Title: Fjoh_4462, Heavy metal efflux pump, CzcA family, Flavobacterium johnsoniae

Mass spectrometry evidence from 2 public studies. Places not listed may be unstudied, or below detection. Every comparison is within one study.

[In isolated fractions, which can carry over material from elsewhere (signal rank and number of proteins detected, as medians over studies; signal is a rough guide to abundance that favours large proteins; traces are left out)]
cultured cells, membranes | #95 of 1800 (1 study)
cultured cells, outer membrane | #140 of 1800 (1 study)
cultured cells, soluble fraction | #250 of 2400 (1 study)